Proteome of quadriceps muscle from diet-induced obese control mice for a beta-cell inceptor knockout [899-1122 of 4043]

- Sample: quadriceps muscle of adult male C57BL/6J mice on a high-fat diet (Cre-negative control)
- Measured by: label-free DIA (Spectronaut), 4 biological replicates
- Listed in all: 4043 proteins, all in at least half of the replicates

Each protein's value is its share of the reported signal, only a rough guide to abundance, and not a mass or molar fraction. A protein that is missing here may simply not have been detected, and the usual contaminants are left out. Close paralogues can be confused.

| symbol | accession | description | amount (ppm) |
| --- | --- | --- | --- |
| Dnm3 | Q8BZ98 | Dynamin-3 | 75 |
| Fmod | P50608 | Fibromodulin | 75 |
| Ppp2r5c | Q60996 | Serine/threonine-protein phosphatase 2A 56 kDa regulatory subunit gamma isoform | 75 |
| Lman1 | Q9D0F3 | Protein ERGIC-53 | 74 |
| Fabp4 | P04117 | Fatty acid-binding protein, adipocyte | 74 |
| Hadh | Q61425 | Hydroxyacyl-coenzyme A dehydrogenase, mitochondrial | 74 |
| Lama4 | P97927 | Laminin subunit alpha-4 | 74 |
| Mrpl16 | Q99N93 | Large ribosomal subunit protein uL16m | 74 |
| Psmc4 | P54775 | 26S proteasome regulatory subunit 6B | 74 |
| Gbe1 | Q9D6Y9 | 1,4-alpha-glucan-branching enzyme | 74 |
| Alkbh3 | Q8K1E6 | Alpha-ketoglutarate-dependent dioxygenase alkB homolog 3 | 74 |
| Gps1 | Q99LD4 | COP9 signalosome complex subunit 1 | 74 |
| Nek7 | Q9ES74 | Serine/threonine-protein kinase Nek7 | 74 |
| Ptrhd1 | D3Z4S3 | Putative peptidyl-tRNA hydrolase PTRHD1 | 74 |
| Aqp1 | Q02013 | Aquaporin-1 | 73 |
| Mtarc2 | Q922Q1 | Mitochondrial amidoxime reducing component 2 | 73 |
| Surf4 | Q64310 | Surfeit locus protein 4 | 73 |
| Hnrnpm | Q9D0E1 | Heterogeneous nuclear ribonucleoprotein M | 73 |
| Cmya5 | E9QLJ0 | Isoform of Q70KF4, Cardiomyopathy-associated protein 5 | 73 |
| Rnh1 | Q91VI7 | Ribonuclease inhibitor | 72 |
| Rab14 | Q91V41 | Ras-related protein Rab-14 | 72 |
| Sephs1 | Q8BH69 | Selenide, water dikinase 1 | 72 |
| Clpb | Q60649 | Mitochondrial disaggregase | 72 |
| Homer1 | Q9Z2Y3 | Homer protein homolog 1 | 72 |
| Gmpr | Q9DCZ1 | GMP reductase 1 | 72 |
| Rpl23 | P62830 | Large ribosomal subunit protein uL14 | 72 |
| H1-4 | P43274 | Histone H1.4 | 72 |
| Nol3 | Q9D1X0 | Nucleolar protein 3 | 72 |
| Mug1 | P28665 | Murinoglobulin-1 | 72 |
| Myh10 | Q61879 | Myosin-10 | 72 |
| Acsl3 | Q9CZW4 | Fatty acid CoA ligase Acsl3 | 72 |
| Blvra | Q9CY64 | Biliverdin reductase A | 72 |
| Ppia | P17742 | Peptidyl-prolyl cis-trans isomerase A | 72 |
| Pin4 | Q9CWW6 | Peptidyl-prolyl cis-trans isomerase NIMA-interacting 4 | 72 |
| Rpl14 | Q9CR57 | Large ribosomal subunit protein eL14 | 72 |
| Ufc1 | Q9CR09 | Ubiquitin-fold modifier-conjugating enzyme 1 | 72 |
| Rps19 | Q9CZX8 | Small ribosomal subunit protein eS19 | 71 |
| Pcbp1 | P60335 | Poly(rC)-binding protein 1 | 71 |
| Klhl40 | Q9D783 | Kelch-like protein 40 | 71 |
| Atad1 | Q9D5T0 | Outer mitochondrial transmembrane helix translocase | 71 |
| Cox7a2 | P48771 | Cytochrome c oxidase subunit 7A2, mitochondrial | 71 |
| Nqo1 | Q64669 | NAD(P)H dehydrogenase [quinone] 1 | 71 |
| Apoc3 | A0A0R4J1N3 | Isoform of P33622, Apolipoprotein C-III | 71 |
| Dctn1 | O08788 | Dynactin subunit 1 | 71 |
| Tubb4b | P68372 | Tubulin beta-4B chain | 71 |
| Mmab | Q9D273 | Corrinoid adenosyltransferase MMAB | 71 |
| Hk1 | P17710 | Hexokinase-1 | 71 |
| Twf2 | Q9Z0P5 | Twinfilin-2 | 71 |
| Arpc2 | Q9CVB6 | Actin-related protein 2/3 complex subunit 2 | 71 |
| Vps36 | Q91XD6 | Vacuolar protein-sorting-associated protein 36 | 71 |
| Samhd1 | Q60710 | Deoxynucleoside triphosphate triphosphohydrolase SAMHD1 | 70 |
| Phb1 | P67778 | Prohibitin 1 | 70 |
| Cul1 | Q9WTX6 | Cullin-1 | 70 |
| Rilpl1 | Q9JJC6 | RILP-like protein 1 | 70 |
| Tns1 | A0A087WQM0 | Isoform of E9Q0S6, Tensin 1 | 70 |
| Atp1b2 | P14231 | Sodium/potassium-transporting ATPase subunit beta-2 | 70 |
| Srpra | Q9DBG7 | Signal recognition particle receptor subunit alpha | 70 |
| Pfn2 | Q9JJV2 | Profilin-2 | 70 |
| Sorbs2 | Q3UTJ2 | Sorbin and SH3 domain-containing protein 2 | 70 |
| Cbr4 | Q91VT4 | 3-oxoacyl-[acyl-carrier-protein] reductase | 70 |
| Phf5a | P83870 | PHD finger-like domain-containing protein 5A | 69 |
| Cnpy3 | Q9DAU1 | Protein canopy homolog 3 | 69 |
| Actr10 | Q9QZB7 | Actin-related protein 10 | 69 |
| Ubr4 | A2AN08 | E3 ubiquitin-protein ligase UBR4 | 69 |
| Tsfm | Q9CZR8 | Elongation factor Ts, mitochondrial | 69 |
| Eci2 | Q9WUR2 | Enoyl-CoA delta isomerase 2 | 69 |
| Grb2 | Q60631 | Growth factor receptor-bound protein 2 | 69 |
| Pdcd5 | P56812 | Programmed cell death protein 5 | 69 |
| Hspg2 | E9PZ16 | Isoform of Q05793, Basement membrane-specific heparan sulfate proteoglycan core protein | 69 |
| Enpp4 | Q8BTJ4 | Bis(5'-adenosyl)-triphosphatase enpp4 | 68 |
| Cybc1 | Q3TYS2 | Cytochrome b-245 chaperone 1 | 68 |
| Mgst1 | Q91VS7 | Microsomal glutathione S-transferase 1 | 68 |
| Cav1 | P49817 | Caveolin-1 | 68 |
| Atp1a1 | Q8VDN2 | Sodium/potassium-transporting ATPase subunit alpha-1 | 68 |
| Fkbp2 | P45878 | Peptidyl-prolyl cis-trans isomerase FKBP2 | 68 |
| Oxct1 | Q9D0K2 | Succinyl-CoA:3-ketoacid coenzyme A transferase 1, mitochondrial | 68 |
| Rpn1 | Q91YQ5 | Dolichyl-diphosphooligosaccharide--protein glycosyltransferase subunit 1 | 68 |
| Cox20 | Q9D7J4 | Cytochrome c oxidase assembly protein COX20, mitochondrial | 68 |
| Rps16 | P14131 | Small ribosomal subunit protein uS9 | 68 |
| Txn2 | P97493 | Thioredoxin, mitochondrial | 68 |
| Cdk5 | P49615 | Cyclin-dependent kinase 5 | 68 |
| Cct3 | P80318 | T-complex protein 1 subunit gamma | 67 |
| Psmb3 | Q9R1P1 | Proteasome subunit beta type-3 | 67 |
| H2az1/H2az2 | P0C0S6 | Histone H2A.Z | 67 |
| Cul3 | Q9JLV5 | Cullin-3 | 67 |
| Dbt | P53395 | Lipoamide acyltransferase component of branched-chain alpha-keto acid dehydrogenase complex, mitochondrial | 67 |
| Usp15 | Q8R5H1 | Ubiquitin carboxyl-terminal hydrolase 15 | 67 |
| Lamc1 | F8VQJ3 | Isoform of P02468, Laminin subunit gamma-1 | 67 |
| Ptpn11 | P35235 | Tyrosine-protein phosphatase non-receptor type 11 | 67 |
| Prkar1b | P12849 | cAMP-dependent protein kinase type I-beta regulatory subunit | 67 |
| Mrpl37 | Q921S7 | Large ribosomal subunit protein mL37 | 67 |
| Thop1 | Q8C1A5 | Thimet oligopeptidase | 67 |
| Ociad1 | Q9CRD0 | OCIA domain-containing protein 1 | 67 |
| Hint3 | Q9CPS6 | Adenosine 5'-monophosphoramidase HINT3 | 67 |
| Itga6 | Q61739 | Integrin alpha-6 | 67 |
| Rpsa | P14206 | Small ribosomal subunit protein uS2 | 66 |
| Aars1 | Q8BGQ7 | Alanine--tRNA ligase, cytoplasmic | 66 |
| Rps3a | P97351 | Small ribosomal subunit protein eS1 | 66 |
| Ube2d3 | P61079 | Ubiquitin-conjugating enzyme E2 D3 | 66 |
| Lsmem2 | A0A571BE98 | Leucine-rich single-pass membrane protein 2 | 66 |
| Ube3a | O08759 | Ubiquitin-protein ligase E3A | 66 |
| Vps29 | Q9QZ88 | Vacuolar protein sorting-associated protein 29 | 66 |
| Cct6a | P80317 | T-complex protein 1 subunit zeta | 66 |
| Acot9 | Q9R0X4 | Acyl-coenzyme A thioesterase 9, mitochondrial | 66 |
| Psmd5 | Q8BJY1 | 26S proteasome non-ATPase regulatory subunit 5 | 66 |
| Rps13 | P62301 | Small ribosomal subunit protein uS15 | 66 |
| Gstt1 | Q64471 | Glutathione S-transferase theta-1 | 66 |
| Lap3 | Q9CPY7 | Cytosol aminopeptidase | 66 |
| Gars1 | Q9CZD3 | Glycine--tRNA ligase | 65 |
| Skp1 | Q9WTX5 | S-phase kinase-associated protein 1 | 65 |
| Kcnma1 | Q08460 | Calcium-activated potassium channel subunit alpha-1 | 65 |
| Ndufb2 | Q9CPU2 | NADH dehydrogenase [ubiquinone] 1 beta subcomplex subunit 2, mitochondrial | 65 |
| Art3 | Q8R2G4 | Ecto-ADP-ribosyltransferase 3 | 65 |
| Kyat1 | Q8BTY1 | Kynurenine--oxoglutarate transaminase 1 | 65 |
| Lsm12 | Q9D0R8 | Protein LSM12 | 65 |
| Hnrnpr | Q8VHM5 | Heterogeneous nuclear ribonucleoprotein R | 65 |
| Derl1 | Q99J56 | Derlin-1 | 65 |
| Mtpn | P62774 | Myotrophin | 65 |
| Rpl36 | P47964 | Large ribosomal subunit protein eL36 | 65 |
| Mcu | Q3UMR5 | Calcium uniporter protein, mitochondrial | 65 |
| Psmd8 | Q9CX56 | 26S proteasome non-ATPase regulatory subunit 8 | 65 |
| Mrpl58 | Q8R035 | Large ribosomal subunit protein mL62 | 65 |
| Iars1 | Q8BU30 | Isoleucine--tRNA ligase, cytoplasmic | 65 |
| Slc4a1 | P04919 | Band 3 anion transport protein | 65 |
| Pank4 | Q80YV4 | 4'-phosphopantetheine phosphatase | 65 |
| Tars1 | Q9D0R2 | Threonine--tRNA ligase 1, cytoplasmic | 65 |
| Enoph1 | Q8BGB7 | Enolase-phosphatase E1 | 65 |
| Scfd1 | Q8BRF7 | Sec1 family domain-containing protein 1 | 64 |
| Sptbn2 | Q68FG2 | Spectrin beta chain | 64 |
| Rpl28 | P41105 | Large ribosomal subunit protein eL28 | 64 |
| C7 | D3YXF5 | Complement component C7 | 64 |
| Pdia4 | P08003 | Protein disulfide-isomerase A4 | 64 |
| Me3 | Q8BMF3 | NADP-dependent malic enzyme, mitochondrial | 64 |
| Vat1 | Q62465 | Synaptic vesicle membrane protein VAT-1 homolog | 64 |
| Lmna | P48678 | Prelamin-A/C | 64 |
| Cbfb | Q08024 | Core-binding factor subunit beta | 64 |
| Agpat3 | Q9D517 | 1-acyl-sn-glycerol-3-phosphate acyltransferase gamma | 64 |
| Uchl3 | Q9JKB1 | Ubiquitin carboxyl-terminal hydrolase isozyme L3 | 63 |
| Mlf1 | Q9QWV4 | Myeloid leukemia factor 1 | 63 |
| Myorg | Q69ZQ1 | Myogenesis-regulating glycosidase | 63 |
| Abhd16a | Q9Z1Q2 | Phosphatidylserine lipase ABHD16A | 63 |
| Mapt | A2A5Y6 | Isoform of P10637, Microtubule-associated protein | 63 |
| Col6a5 | A6H584 | Collagen alpha-5(VI) chain | 63 |
| Arpc1a | Q9R0Q6 | Actin-related protein 2/3 complex subunit 1A | 63 |
| Atp1b1 | P14094 | Sodium/potassium-transporting ATPase subunit beta-1 | 63 |
| Iqsec3 | Q3TES0 | IQ motif and SEC7 domain-containing protein 3 | 63 |
| Pip4k2b | Q80XI4 | Phosphatidylinositol 5-phosphate 4-kinase type-2 beta | 63 |
| Psma3 | O70435 | Proteasome subunit alpha type-3 | 63 |
| Apool | Q78IK4 | MICOS complex subunit Mic27 | 63 |
| Ubxn1 | Q922Y1 | UBX domain-containing protein 1 | 63 |
| Tpt1 | P63028 | Translationally-controlled tumor protein | 63 |
| Dcun1d1 | Q9QZ73 | DCN1-like protein 1 | 63 |
| Xpnpep1 | Q3UE92 | Isoform of Q6P1B1, Xaa-Pro aminopeptidase 1 | 63 |
| Septin9 | Q80UG5 | Septin-9 | 63 |
| Creld1 | Q91XD7 | Protein disulfide isomerase Creld1 | 62 |
| Kpnb1 | P70168 | Importin subunit beta-1 | 62 |
| Npepps | Q11011 | Puromycin-sensitive aminopeptidase | 62 |
| Ehbp1l1 | E9QP49 | Isoform of Q99MS7, EH domain-binding protein 1-like protein 1 | 62 |
| Aldh6a1 | Q9EQ20 | Methylmalonate-semialdehyde/malonate-semialdehyde dehydrogenase [acylating], mitochondrial | 62 |
| Add3 | Q9QYB5 | Gamma-adducin | 62 |
| Metap2 | O08663 | Methionine aminopeptidase 2 | 62 |
| Fbxo3 | Q9DC63 | F-box only protein 3 | 62 |
| Mat2a | Q3THS6 | S-adenosylmethionine synthase isoform type-2 | 62 |
| Fahd2a | Q3TC72 | Oxaloacetate tautomerase Fahd2a, mitochondrial | 62 |
| Trim16 | Q99PP9 | Tripartite motif-containing protein 16 | 61 |
| Esyt1 | Q3U7R1 | Extended synaptotagmin-1 | 61 |
| Ptgis | O35074 | Prostacyclin synthase | 61 |
| Plin4 | A0A571BEC9 | Isoform of O88492, Perilipin-4 | 61 |
| Rpn2 | Q9DBG6 | Dolichyl-diphosphooligosaccharide--protein glycosyltransferase subunit 2 | 61 |
| Blmh | Q8R016 | Bleomycin hydrolase | 61 |
| Rpl30 | P62889 | Large ribosomal subunit protein eL30 | 61 |
| Tmem160 | Q9D938 | Transmembrane protein 160 | 61 |
| Fbn1 | Q61554 | Fibrillin-1 | 61 |
| Ppme1 | Q8BVQ5 | Protein phosphatase methylesterase 1 | 61 |
| Diaph1 | O08808 | Protein diaphanous homolog 1 | 61 |
| Bola1 | Q9D8S9 | BolA-like protein 1 | 61 |
| Tor1b | Q9ER41 | Torsin-1B | 60 |
| Atp6v1a | P50516 | V-type proton ATPase catalytic subunit A | 60 |
| Eef1b | O70251 | Elongation factor 1-beta | 60 |
| Arih1 | Q9Z1K5 | E3 ubiquitin-protein ligase ARIH1 | 60 |
| Pcyt1a | P49586 | Choline-phosphate cytidylyltransferase A | 60 |
| As3mt | Q91WU5 | Arsenite methyltransferase | 60 |
| Ces1d | Q8VCT4 | Carboxylesterase 1D | 60 |
| Eif2s3x | Q9Z0N1 | Eukaryotic translation initiation factor 2 subunit 3, X-linked | 60 |
| Serpinb1a | Q9D154 | Leukocyte elastase inhibitor A | 60 |
| Hccs | P53702 | Holocytochrome c-type synthase | 60 |
| Ptk2 | A0A5F8MPY3 | Isoform of P34152, Non-specific protein-tyrosine kinase | 60 |
| Fis1 | Q9CQ92 | Mitochondrial fission 1 protein | 60 |
| Map2k1 | P31938 | Dual specificity mitogen-activated protein kinase kinase 1 | 60 |
| Scn1b | P97952 | Sodium channel regulatory subunit beta-1 | 59 |
| Acsl6 | Q5ICG5 | Isoform of Q91WC3, Long chain acyl-CoA synthetase 6 isoform 3 | 59 |
| Ano10 | Q8BH79 | Anoctamin-10 | 59 |
| Gsn | P13020 | Gelsolin | 59 |
| Mrpl47 | Q8K2Y7 | Large ribosomal subunit protein uL29m | 58 |
| Bola2 | Q8BGS2 | BolA-like protein 2 | 58 |
| Tefm | Q5SSK3 | Transcription elongation factor, mitochondrial | 58 |
| Rps20 | P60867 | Small ribosomal subunit protein uS10 | 58 |
| Prkaca | P05132 | cAMP-dependent protein kinase catalytic subunit alpha | 58 |
| Cp | G3X8Q5 | Isoform of Q61147, Ceruloplasmin | 58 |
| Gstm4 | Q8R5I6 | Glutathione S-transferase Mu 4 | 58 |
| Rfk | Q8CFV9 | Riboflavin kinase | 58 |
| Thy1 | P01831 | Thy-1 membrane glycoprotein | 58 |
| Cnbp | P53996 | CCHC-type zinc finger nucleic acid binding protein | 58 |
| Rala | P63321 | Ras-related protein Ral-A | 58 |
| Vwa5a | Q99KC8 | von Willebrand factor A domain-containing protein 5A | 58 |
| Rpl23a | P62751 | Large ribosomal subunit protein uL23 | 58 |
| Tpp1 | O89023 | Tripeptidyl-peptidase 1 | 58 |
| Pa2g4 | P50580 | Proliferation-associated protein 2G4 | 58 |
| Mat2b | Q99LB6 | Methionine adenosyltransferase 2 subunit beta | 58 |
| Rps7 | P62082 | Small ribosomal subunit protein eS7 | 58 |
| Snd1 | Q78PY7 | Staphylococcal nuclease domain-containing protein 1 | 58 |
| Pycr2 | Q922Q4 | Pyrroline-5-carboxylate reductase 2 | 58 |
| Serpinc1 | P32261 | Antithrombin-III | 57 |
| Map1b | P14873 | Microtubule-associated protein 1B | 57 |
| Myl11 | P97457 | Myosin regulatory light chain 11 | 57 |
| Prkcsh | O08795 | Glucosidase 2 subunit beta | 57 |
| Vapb | Q9QY76 | Vesicle-associated membrane protein-associated protein B | 57 |
| Aco1 | P28271 | Cytoplasmic aconitate hydratase | 57 |
| Sec23ip | Q6NZC7 | SEC23-interacting protein | 57 |
| Cadm4 | Q8R464 | Cell adhesion molecule 4 | 57 |
| Dcakd | Q8BHC4 | Dephospho-CoA kinase domain-containing protein | 57 |
| Yme1l1 | O88967 | ATP-dependent zinc metalloprotease YME1L1 | 57 |
| Psma6 | Q9QUM9 | Proteasome subunit alpha type-6 | 57 |
| Calr | P14211 | Calreticulin | 56 |